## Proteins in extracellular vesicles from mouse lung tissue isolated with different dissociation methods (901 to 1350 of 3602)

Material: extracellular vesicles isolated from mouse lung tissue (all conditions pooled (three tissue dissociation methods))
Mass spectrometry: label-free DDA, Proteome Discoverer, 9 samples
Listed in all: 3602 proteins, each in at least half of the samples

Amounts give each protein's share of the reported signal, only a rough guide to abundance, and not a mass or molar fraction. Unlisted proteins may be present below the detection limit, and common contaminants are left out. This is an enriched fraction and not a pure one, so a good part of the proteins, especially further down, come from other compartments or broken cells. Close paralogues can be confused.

Pdgfra: 120 ppm; Abhd12: 120 ppm; Cul5: 120 ppm; H2az2: 120 ppm; Rala: 120 ppm; Ankfy1: 120 ppm; Pals1: 120 ppm; Ikbkb: 120 ppm; Psmc6: 120 ppm; Eif3b: 120 ppm; Mesd: 120 ppm; Gk: 120 ppm; Hdlbp: 110 ppm; Dhrs7b: 110 ppm; Tor1aip1: 110 ppm; Carmil1: 110 ppm; Plscr3: 110 ppm; Ralbp1: 110 ppm.
Ogn: 110 ppm, detected in 8 of 9; Wars1: 110 ppm; Dnaja1: 110 ppm; Atp2b4: 110 ppm; Eif3d: 110 ppm; Sun2: 110 ppm; Ank3: 110 ppm; Kdsr: 110 ppm; Slc12a4: 110 ppm; Ccdc25: 110 ppm; Ube2n: 110 ppm; Strap: 110 ppm; Maob: 110 ppm; Emc8: 110 ppm; Ttll12: 110 ppm; Ogdh: 110 ppm; Rps4x: 110 ppm; Sod1: 110 ppm.
Tpd52l2: 110 ppm; Gprc5b: 110 ppm; Csnk2a1: 110 ppm; Dock1: 110 ppm; Psmc4: 110 ppm; Yipf3: 110 ppm; Tmem87b: 110 ppm; Epx: 110 ppm; Cd200: 110 ppm; Rap2a: 110 ppm; Pxn: 110 ppm; Atp6v1c1: 110 ppm; Mtap: 110 ppm; Acadvl: 110 ppm; Prkca: 110 ppm; Clic6: 110 ppm; Llgl2: 110 ppm; Rnpep: 110 ppm.
Atp6v1e1: 110 ppm; Septin10: 110 ppm; Dlg1: 110 ppm; Psmc1: 100 ppm; Mars1: 100 ppm; Slc43a3: 100 ppm; Flnb: 100 ppm; Gimap4: 100 ppm; Them6: 100 ppm, detected in 8 of 9; Dhcr24: 100 ppm; Krt18: 100 ppm; Nudc: 100 ppm; Pdia5: 100 ppm; Stat3: 100 ppm; Adam9: 100 ppm; Tspan15: 100 ppm; Ccdc47: 100 ppm; Gar1: 100 ppm.
Stat5a: 100 ppm; Rpl30: 100 ppm; Psmb8: 100 ppm; Tapbp: 100 ppm, detected in 8 of 9; Bpifb1: 100 ppm; Fcgrt: 100 ppm; Cul2: 100 ppm; Ndst1: 100 ppm; Pkn1: 100 ppm; Itga7: 100 ppm; Ryr2: 100 ppm; Nsdhl: 100 ppm; Pura: 100 ppm; Renbp: 100 ppm; Ermp1: 100 ppm; Kit: 100 ppm; Arfip1: 100 ppm; Icam2: 100 ppm.
Srprb: 100 ppm; Lta4h: 100 ppm; Slc25a20: 100 ppm; Adss1: 100 ppm; Sec63: 100 ppm; Pef1: 100 ppm; Eif3i: 99 ppm; Rigi: 99 ppm; Pgrmc2: 99 ppm; Vps4b: 98 ppm; Ppic: 98 ppm; Cd74: 98 ppm; Apoh: 97 ppm; Myo6: 97 ppm; Tcaf2: 97 ppm; Nup85: 97 ppm; Ctsb: 97 ppm; Upf1: 97 ppm.
Prkar1a: 97 ppm; Tatdn1: 97 ppm, detected in 8 of 9; Lmf2: 96 ppm; Cd163: 96 ppm; Tgfbi: 96 ppm; Farsb: 96 ppm; Pnp: 96 ppm; Znf22: 96 ppm; Ugp2: 95 ppm; Vwa5a: 95 ppm; Lss: 95 ppm; H1-0: 94 ppm, detected in 7 of 9; Hnrnpk: 94 ppm; Ptges3: 94 ppm; Cox7a2: 94 ppm; Xpnpep2: 94 ppm; Arfgef2: 93 ppm; Eif2s1: 93 ppm.
Klc1: 93 ppm; Cyc1: 92 ppm, detected in 8 of 9; Gpaa1: 92 ppm; Rpl27: 92 ppm; Eif3e: 92 ppm; Ptprj: 92 ppm; Wdr12: 92 ppm; Igkc: 92 ppm; Rnh1: 91 ppm; Exoc2: 91 ppm; Dhrs7: 91 ppm; Mgll: 91 ppm; Dpm1: 91 ppm, detected in 8 of 9; Lrba: 91 ppm; Vps29: 90 ppm; Cox5b: 90 ppm; Surf4: 90 ppm; Ilvbl: 90 ppm.
Lpcat3: 90 ppm; Nherf1: 90 ppm; Psme2: 90 ppm; Cnp: 90 ppm; Saraf: 89 ppm; Rps5: 89 ppm; Cbr3: 89 ppm; Ide: 89 ppm; Hadha: 89 ppm; Pltp: 89 ppm; Dhx9: 89 ppm; Psme1: 89 ppm; Bcap29: 89 ppm; Cyp39a1: 89 ppm; Igfbp7: 88 ppm; Mdh1: 88 ppm; Spr: 88 ppm; Abhd16a: 88 ppm.
Mydgf: 88 ppm; Des: 88 ppm; Sf3a1: 88 ppm; Cd38: 88 ppm; Alg5: 87 ppm; Cryz: 87 ppm; Sdhb: 87 ppm; Rnf213: 87 ppm; Washc4: 87 ppm; Sgcb: 87 ppm; Myo5b: 87 ppm; Dkc1: 86 ppm; Capn1: 86 ppm; Dock7: 86 ppm; Sucla2: 86 ppm; Rpl32: 85 ppm; Rbp1: 85 ppm; Acaa1a: 85 ppm.
Prdx3: 85 ppm; Tapt1: 85 ppm; Ergic3: 85 ppm; Eif4e: 84 ppm; Ppp6c: 84 ppm; Rcn2: 84 ppm; Tspan9: 84 ppm, detected in 7 of 9; Cavin3: 84 ppm; Ramp2: 84 ppm; Col4a1: 84 ppm; Timp3: 84 ppm; Slc39a8: 83 ppm; Otub1: 83 ppm; Akap12: 83 ppm; Smpd2: 83 ppm; Npc1: 83 ppm; Plxdc2: 83 ppm; Podxl: 83 ppm.
Fabp5: 83 ppm; Arpc5: 83 ppm; Gnai1: 83 ppm; Mtmr14: 82 ppm; Akap5: 82 ppm; Vps25: 82 ppm; Clip1: 82 ppm; Mrc1: 82 ppm; Ckb: 82 ppm; Atg7: 82 ppm; Vps18: 82 ppm; Itgb6: 82 ppm; Farp1: 81 ppm; Mamdc2: 81 ppm; Cyp2a5: 81 ppm; Flii: 81 ppm; Pgm1: 81 ppm; Rbm25: 80 ppm.
Rpl36: 80 ppm; Nras: 80 ppm; Lrrc57: 80 ppm; App: 80 ppm; Bmper: 80 ppm; Maoa: 80 ppm; Ndnf: 80 ppm; Adh7: 80 ppm; Yars1: 79 ppm; Stx11: 79 ppm; Hk2: 79 ppm; Nagk: 79 ppm; Pcyox1l: 79 ppm; Ltbp4: 79 ppm; Glo1: 79 ppm; Abca1: 79 ppm; Naa15: 79 ppm; Clu: 78 ppm.
Wls: 78 ppm; Arcn1: 78 ppm; Adpgk: 78 ppm; Rpl11: 78 ppm; Arl8b: 78 ppm; Hint1: 78 ppm; Abcf1: 78 ppm; Akr7a2: 78 ppm; Acaa2: 78 ppm, detected in 6 of 9; Rasa3: 78 ppm; Cmklr1: 78 ppm; Ctbp1: 78 ppm; Tm9sf1: 78 ppm; Polr2a: 77 ppm; Ddx5: 77 ppm; Tex264: 77 ppm; Rpl5: 77 ppm; Tspan14: 77 ppm.
Ppp1cb: 77 ppm; Tubb2a: 77 ppm; Spg21: 77 ppm; Osbp: 77 ppm; Tvp23b: 77 ppm; Sec16a: 77 ppm; Rps11: 76 ppm; Luc7l2: 76 ppm; Snx6: 76 ppm; Cybc1: 76 ppm; Slc9a6: 76 ppm; Eif2s3x: 76 ppm; Psmd8: 76 ppm; Brk1: 76 ppm; Psmd12: 76 ppm; Atp5f1d: 76 ppm; F3: 75 ppm; Wdfy4: 75 ppm.
Plcb3: 75 ppm; Grhpr: 75 ppm; Serpina1b: 75 ppm; Cpne2: 75 ppm; Hspa2: 74 ppm; Chi3l1: 74 ppm; Frem2: 74 ppm; Scd1: 74 ppm; Rhob: 74 ppm; Ptpn6: 74 ppm; Capza1: 74 ppm; Trim16: 74 ppm; Sgcd: 73 ppm; Snx5: 73 ppm; Uso1: 73 ppm; Lrrc59: 73 ppm; Tbcd: 73 ppm; Hnrnpa2b1: 73 ppm.
Fam234a: 73 ppm; Usp7: 73 ppm; Igf1r: 73 ppm; Arf6: 73 ppm; Arrdc1: 73 ppm; Epb41l5: 72 ppm; Hnrnpu: 72 ppm; Txndc12: 72 ppm, detected in 8 of 9; Snx18: 72 ppm; Bag6: 72 ppm; Cd81: 72 ppm; Tpp1: 72 ppm; Tmem167a: 72 ppm; Unc45a: 72 ppm; Ruvbl2: 72 ppm; Adam17: 72 ppm; Psmd11: 71 ppm; Stip1: 71 ppm.
Ctsc: 71 ppm; Arf5: 71 ppm; Csad: 71 ppm; Cisd1: 71 ppm, detected in 7 of 9; Rer1: 71 ppm; Trim28: 71 ppm, detected in 8 of 9; Ppa1: 71 ppm; Gpd2: 71 ppm; Rasgrf2: 71 ppm; Lrrc8c: 71 ppm; Lamc2: 71 ppm; Rtcb: 70 ppm; Erg28: 70 ppm, detected in 6 of 9; Trim47: 70 ppm; Asah1: 70 ppm; Lpp: 70 ppm; Gstz1: 70 ppm, detected in 5 of 9; Fkbp2: 70 ppm.
Plod3: 70 ppm; Sh3gl1: 70 ppm; Hdgfl2: 70 ppm; Cept1: 70 ppm; Mapre2: 70 ppm; Myl7: 70 ppm; Arap1: 70 ppm; Slk: 69 ppm; Preb: 69 ppm, detected in 8 of 9; Sorl1: 69 ppm; Snx1: 69 ppm; Galnt1: 69 ppm; Ywhab: 69 ppm; Psme4: 69 ppm; Gnao1: 69 ppm; Rab8a: 69 ppm; Elp1: 69 ppm; Cops2: 69 ppm.
Rtkn2: 69 ppm; P4ha1: 68 ppm; Cpd: 68 ppm; Sel1l: 68 ppm; Atxn2: 68 ppm; Selenot: 68 ppm; Rpl8: 68 ppm; Ahsg: 68 ppm; Comt: 68 ppm; Cox6b1: 68 ppm; Dctn2: 68 ppm; Lama4: 68 ppm; Nup210: 68 ppm; Prom1: 68 ppm; Blvra: 68 ppm; Slc16a1: 68 ppm; Atp6v1h: 67 ppm; Vps28: 67 ppm.
Arrb1: 67 ppm; Fnta: 67 ppm; Exoc4: 67 ppm; Snx2: 67 ppm; Gmppb: 67 ppm; Txnrd1: 67 ppm; Hk1: 67 ppm; Bub3: 67 ppm, detected in 7 of 9; Tgoln1: 67 ppm; Lpgat1: 67 ppm, detected in 8 of 9; Esyt2: 67 ppm; Nutf2: 67 ppm; Pard6b: 66 ppm; Map2k1: 66 ppm; Pdgfrb: 66 ppm; Tsg101: 66 ppm; Prkcz: 66 ppm; Rpl10: 66 ppm.
Mpp2: 66 ppm; Tmx2: 66 ppm; Vipr2: 66 ppm; Rab12: 66 ppm; Dync1li2: 66 ppm; Napg: 66 ppm; Usp5: 65 ppm; Lgals1: 65 ppm; Pabpc1: 65 ppm; Nenf: 65 ppm, detected in 7 of 9; Plekho2: 65 ppm; Tap2: 65 ppm; Synj1: 65 ppm; Rpl26: 65 ppm; Fam20b: 65 ppm; Stim1: 65 ppm; Slc39a7: 65 ppm; Tns2: 65 ppm.
Ahsa1: 65 ppm; Dmd: 65 ppm; Chmp4b: 65 ppm; Nap1l4: 64 ppm; Opa1: 64 ppm; Hsd17b8: 64 ppm; Esyt1: 64 ppm; Cul4a: 64 ppm; Dock4: 64 ppm; Snrnp200: 64 ppm, detected in 8 of 9; Accs: 64 ppm; Abi1: 64 ppm; Ckm: 64 ppm; Abraxas2: 64 ppm; Birc6: 64 ppm; Rab5c: 64 ppm; Ctsg: 63 ppm; Slc29a1: 63 ppm.
Atp5me: 63 ppm; Col4a3: 63 ppm, detected in 8 of 9; Sccpdh: 63 ppm; Suclg1: 63 ppm, detected in 8 of 9; Itgal: 63 ppm; Arhgef2: 63 ppm; Rpl27a: 63 ppm; Unc13d: 63 ppm; Pld1: 63 ppm; Gc: 63 ppm; Mfap2: 63 ppm, detected in 6 of 9; Sdcbp: 63 ppm; Dock9: 62 ppm; Pfkp: 62 ppm; Dpm3: 62 ppm; Pigs: 62 ppm; Nedd4l: 62 ppm; P4ha2: 62 ppm.
Get3: 62 ppm; Gca: 62 ppm; Arhgef1: 62 ppm; St13: 62 ppm; Rps13: 61 ppm; Plscr2: 61 ppm; Sdf2l1: 61 ppm; Cadm1: 61 ppm; Ipo7: 61 ppm; Atrx: 61 ppm; Tbc1d10a: 61 ppm; Ppm1f: 61 ppm; Npr3: 60 ppm; Prx: 60 ppm; Tmtc1: 60 ppm; Osbpl2: 60 ppm; Napa: 60 ppm; Ppp2ca: 60 ppm.